**Trypanosoma cruzi Tc00.1047053510429.30 Uncharacterized protein**

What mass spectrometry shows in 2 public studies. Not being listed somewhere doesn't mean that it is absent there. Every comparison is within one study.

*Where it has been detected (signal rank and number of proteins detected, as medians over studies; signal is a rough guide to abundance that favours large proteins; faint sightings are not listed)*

- epimastigotes	no. 1300 of 7500 (1 study)
- amastigotes	no. 1800 of 4700 (1 study)
- trypomastigotes	no. 2100 of 3400 (1 study)

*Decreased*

- Trypanosoma cruzi Sylvio X10 metacyclic trypomastigotes purified from culture vs Trypanosoma cruzi Sylvio X10 epimastigotes from axenic culture | metacyclic trypomastigotes vs epimastigotes | 1.8× (n=4)